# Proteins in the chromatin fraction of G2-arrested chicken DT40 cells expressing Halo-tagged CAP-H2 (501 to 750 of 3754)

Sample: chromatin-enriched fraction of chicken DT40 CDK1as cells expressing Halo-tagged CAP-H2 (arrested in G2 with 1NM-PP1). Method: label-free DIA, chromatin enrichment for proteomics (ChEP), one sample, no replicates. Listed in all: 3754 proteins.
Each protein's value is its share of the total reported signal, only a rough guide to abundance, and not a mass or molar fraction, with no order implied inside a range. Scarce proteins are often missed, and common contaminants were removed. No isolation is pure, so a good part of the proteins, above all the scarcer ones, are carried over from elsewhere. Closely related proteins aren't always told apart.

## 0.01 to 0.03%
Gene name,Description
A0A8V0WZG9,exodeoxyribonuclease III
A0A8V0X0T8,Eukaryotic translation elongation factor 1 gamma
A0A8V0XEJ0,Ig-like domain-containing protein
A0A8V0YLZ9,Histone H2A
A0A8V0ZNS2,Nuclear pore complex protein Nup93
A0A8V1AAU9,Glycine--tRNA ligase
A0A8V1AFT8,Dolichyl-diphosphooligosaccharide--protein glycosyltransferase subunit 1
AATF,Protein AATF
ACP1,Low molecular weight phosphotyrosine protein phosphatase
ACTR8,Actin-related protein 8
AHCTF1,AT-hook containing transcription factor 1
ANXA6,Annexin
ASF1,Histone chaperone ASF1
ATIC,Bifunctional purine biosynthesis protein ATIC
ATP5B,ATP synthase subunit beta
ATR,Serine/threonine-protein kinase ATR
ATXN2,Ataxin 2
BAZ1A,Bromodomain adjacent to zinc finger domain 1A
BCLAF1,BCL2 associated transcription factor 1
BLM,RecQ-like DNA helicase BLM
BRCA1,RING-type E3 ubiquitin transferase
BRD9,Bromodomain-containing protein 9
BRWD1,Bromodomain and WD repeat domain containing 1
BTK,Tyrosine-protein kinase
BUD13,BUD13 homolog
CAPN1,Calpain-1 catalytic subunit
CBX5,Chromobox 5
CDC20,Cell division cycle 20
CDC2L1,Cell division cycle 2-like 1 (PITSLRE proteins)
CDC37,Hsp90 co-chaperone Cdc37
CDC73,Parafibromin
CDCA2,Uncharacterized protein
CDV3,Protein CDV3 homolog
CELF2,CUGBP Elav-like family member 2
CHTOP,Chromatin target of PRMT1
CIZ1,CDKN1A interacting zinc finger protein 1
CLNS1A,Methylosome subunit pICln
CLTC,Clathrin heavy chain
CPSF3,Cleavage and polyadenylation specific factor 3
CSK,Tyrosine-protein kinase
CTBP1,C-terminal binding protein 1
CUL1,Cullin 1
DDX10,Probable ATP-dependent RNA helicase DDX10
DDX41,RNA helicase
DDX42,RNA helicase
DDX51,ATP-dependent RNA helicase
DDX54,RNA helicase
DHX30,ATP-dependent RNA helicase DHX30
DHX36,RNA helicase
DHX8,RNA helicase
EIF1AX,Eukaryotic translation initiation factor 4C
EIF2S3,protein-synthesizing GTPase
ELAC2,Zinc phosphodiesterase ELAC protein 2
ERH,Enhancer of rudimentary homolog
ESCO1,Establishment of sister chromatid cohesion N-acetyltransferase 1
EXOSC10,Exosome component 10
FAM32A,Family with sequence similarity 32 member A
FAM76A,Protein FAM76A
FAT2,FAT atypical cadherin 2
FBXW11,F-box and WD repeat domain containing 11
FDPS,Farnesyl pyrophosphate synthase
FLI1,"Fli-1 proto-onco, ETS transcription factor"
FRMD1,FERM domain-containing protein
GATAD2B,GATA zinc finger domain containing 2B
GATD3A,Glutamine amidotransferase like class 1 domain containing 3A
GLRX3,Glutaredoxin 3
GNL3,Guanine nucleotide-binding protein-like 3
GOLGA2,Golgin subfamily A conserved domain-containing protein
GPATCH1,G-patch domain containing 1
GPKOW,G-patch domain and KOW motifs-containing protein
HCFC2,Host cell factor C2
HMGCS1,Hydroxymethylglutaryl-CoA synthase
HSPA5,Endoplasmic reticulum chaperone BiP
HSPH1,Heat shock protein 105 kDa
IDI2,isopentenyl-diphosphate Delta-isomerase
IMP4,"IMP4 homolog, U3 small nucleolar ribonucleoprotein"
INTS5,Integrator complex subunit 5
IRF4,Interferon regulatory factor 4
ITGB1,Integrin beta
JMJD1C,Jumonji domain containing 1C
KCNAB2,Voltage-gated potassium channel subunit beta-2
KDM2A,Lysine demethylase 2A
KDM6A,[histone H3]-trimethyl-L-lysine(27) demethylase
KIF16B,Kinesin motor domain-containing protein
KMT2A,Histone-lysine N-methyltransferase
KNL1,scaffold 1 isoform X1
KRT19,"Keratin, type I cytoskeletal 19"
KRT8,"Keratin, type II cytoskeletal 8"
KTN1,Kinectin
LARP7,La-related protein 7
LEMD3,LEM domain containing 3
LEO1,RNA polymerase-associated protein LEO1
LIG3,DNA ligase
LIN54,Lin-54 DREAM MuvB core complex component
LOC100857859,Neuroguidin
LOC107050724,Vav guanine nucleotide exchange factor 1
LOC107051217,glyceraldehyde-3-phosphate dehydrogenase (phosphorylating)
LOC107051471,FERM domain containing kindlin 3
LOC420039,IF rod domain-containing protein
MAD1L1,Mitotic arrest deficient 1 like 1
MAP2K3,mitogen-activated protein kinase kinase
MAT2L2,S-adenosylmethionine synthase
MCRS1,Microspherule protein 1
MED12,Mediator complex subunit 12
MED24,Mediator of RNA polymerase II transcription subunit 24
MEF2D,Myocyte enhancer factor 2D
METTL16,RNA N(6)-adenosine-methyltransferase METTL16
MGA,MAX dimerization protein MGA
MOCS3,Adenylyltransferase and sulfurtransferase MOCS3
MPHOSPH6,M-phase phosphoprotein 6
MSN,Moesin
MYH9,Myosin-9
MYL12A,Myosin light chain 12B
NADB-LER2,NADB-LER2
NCBP1,Nuclear cap-binding protein subunit 1
NEIL1,Nei like DNA glycosylase 1
NLE1,Notchless protein homolog 1
NOC4L,Nucleolar complex associated 4 homolog
NOL8,Nucleolar protein 8
NPAT,"Nuclear protein, coactivator of histone transcription"
NQO1,NAD(P)H dehydrogenase [quinone] 1
NSA2,Ribosome biogenesis protein NSA2 homolog
NSUN2,tRNA (cytosine(34)-C(5))-methyltransferase
NUP188,Nucleoporin NUP188
NUP35,Nucleoporin NUP53
NUP54,Nucleoporin 54
O57535,Nucleoside diphosphate kinase
OGT,UDP-N-acetylglucosamine--peptide N-acetylglucosaminyltransferase 110 kDa subunit
PABPC1,Polyadenylate-binding protein
PAK1IP1,PAK1 interacting protein 1
PBX1A,PBX homeobox 1
PDCD4,Programmed cell death protein 4
PHF3,PHD finger protein 3
PHIP,Pleckstrin homology domain interacting protein
PIN1,Peptidyl-prolyl cis-trans isomerase
POLB,DNA polymerase
POLD1,DNA polymerase
POLR1A,DNA-directed RNA polymerase subunit
POLR1B,DNA-directed RNA polymerase subunit beta
POLR2J,DNA-directed RNA polymerase RBP11-like dimerisation domain-containing protein
PPM1G,Protein phosphatase 1G
PPP1CB,Serine/threonine-protein phosphatase PP1-beta catalytic subunit
PPP1R8,Protein phosphatase 1 regulatory subunit 8
PPP2R5C,Protein phosphatase 2 regulatory subunit B'gamma
PREX1,"Phosphatidylinositol-3,4,5-trisphosphate dependent Rac exchange factor 1"
PRPF3,U4/U6 small nuclear ribonucleoprotein Prp3
PRPF38B,Pre-mRNA-splicing factor 38B
PRPF40A,Pre-mRNA processing factor 40 homolog A
PSMA7,Proteasome subunit alpha type
PSMD2,26S proteasome non-ATPase regulatory subunit 2
PTBP2,Polypyrimidine tract binding protein 2
PUM3,Pumilio RNA binding family member 3
PUS1,Pseudouridine synthase 1
RACGAP1,Rac GTPase activating protein 1
RAD21,RAD21 cohesin complex component
RANBP3,RAN binding protein 3
RANGAP1,Ran GTPase activating protein 1
RBM10,RNA binding motif protein 10
RBM15,RNA binding motif protein 15
RBM19,RNA binding motif protein 19
RBM45,RNA binding motif protein 45
REQ,Zinc finger protein ubi-d4
RFC3,Replication factor C subunit 3
RNMT,mRNA (guanine-N(7))-methyltransferase
ROCK1,Rho-associated protein kinase
RP9,Retinitis pigmentosa 9 protein
RPL10A,Ribosomal protein
RPL12,Large ribosomal subunit protein uL11
RPL14,Large ribosomal subunit protein eL14
RPL15,Ribosomal protein L15
RPL35A,Large ribosomal subunit protein eL33
RPL6,60S ribosomal protein L6
RPL7A,Large ribosomal subunit protein eL8
RPS13,Small ribosomal subunit protein uS15
RPS17,Small ribosomal subunit protein eS17
RPS27L,40S ribosomal protein S27
RPS4,Small ribosomal subunit protein eS4
RPS7,40S ribosomal protein S7
RRP15,RRP15-like protein
RRP7A,Ribosomal RNA processing 7 homolog A
RRP9,"Ribosomal RNA processing 9, U3 small nucleolar RNA binding protein"
RSF1,Remodeling and spacing factor 1
RSRC1,Arginine and serine rich coiled-coil 1
RTCB,RNA-splicing ligase RtcB homolog
SAE1,SUMO1 activating enzyme subunit 1
SAMHD1,Deoxynucleoside triphosphate triphosphohydrolase SAMHD1
SAP130,Sin3A associated protein 130
SARNP,SAP domain containing ribonucleoprotein
SCAF4,SR-related CTD associated factor 4
SEC31B,"SEC31 homolog B, COPII coat complex component"
SEH1L,SEH1 like nucleoporin
SENP6,SUMO specific peptidase 6
SET,SET nuclear proto-onco
SF3A2,Splicing factor 3a subunit 2
SGO1,Shugoshin 1
SH2D2A,SH2 domain containing 2A
SIN3A,SIN3 transcription regulator family member A
SIVA1,SIVA1 apoptosis inducing factor
SLC30A1,Solute carrier family 30 member 1
SLTM,SAFB like transcription modulator
SMARCA1,"SWI/SNF related, matrix associated, actin dependent regulator of chromatin, subfamily a, member 1"
SMARCAL1,SWI/SNF-related matrix-associated actin-dependent regulator of chromatin subfamily A-like protein 1
SMC6,Structural maintenance of chromosomes 6
SMU1,WD40 repeat-containing protein SMU1
SNRPB2,Small nuclear ribonucleoprotein polypeptide B2
SNRPD2,Small nuclear ribonucleoprotein Sm D2
SPEN,Spen family transcriptional repressor
SPOUT1,SPOUT domain containing methyltransferase 1
SPTY2D1,Protein SPT2 homolog
SS18,"SS18, nBAF chromatin remodeling complex subunit"
STAG2,Cohesin subunit SA
STAT5A,Signal transducer and activator of transcription
SUZ12,SUZ12 polycomb repressive complex 2 subunit
SYK,Tyrosine-protein kinase SYK
SYNCRIP,Synaptotagmin binding cytoplasmic RNA interacting protein
TAF15,TATA-box binding protein associated factor 15
TANC1,"Tetratricopeptide repeat, ankyrin repeat and coiled-coil containing 1"
TCEB3,Elongin-A
THOC1,THO complex 1
THOC2,THO complex subunit 2
THOC5,THO complex subunit 5 homolog
TMEM209,Transmembrane protein 209
TP73,Tumor protein p73
TPI1,Triosephosphate isomerase
TRIM28,Tripartite motif containing 28
TRMT5,tRNA (guanine(37)-N1)-methyltransferase
TUBA8B,Tubulin alpha chain
TUFM,"Elongation factor Tu, mitochondrial"
UPF1,UPF1 RNA helicase and ATPase
USP10,Ubiquitin carboxyl-terminal hydrolase 10
USP7,Ubiquitin carboxyl-terminal hydrolase 7
UTP14A,U3 small nucleolar RNA-associated protein 14 homolog A
UTP23,UTP23 small subunit processome component
UTP4,UTP4 small subunit processome component
UTP6,"UTP6, small subunit processome component"
VPS4A,vesicle-fusing ATPase
VTN,Vitronectin
WBSCR22,Williams-Beuren syndrome chromosome region 22
WDR36,WD repeat domain 36
WDR43,WD repeat domain 43
WDR82,WD repeat-containing protein 82
WHSC1,Nuclear receptor binding SET domain protein 2
WRNIP1,WRN helicase interacting protein 1
YTHDC1,YTH domain-containing family protein
YWHAQ,14-3-3 protein theta
YWHAZ,14-3-3 protein zeta
ZC3H11A,Zinc finger CCCH domain-containing protein 11A
ZC3HC1,Zinc finger C3HC-type containing 1
ZNF106,Zinc finger protein 106
ZNF512,Zinc finger protein 512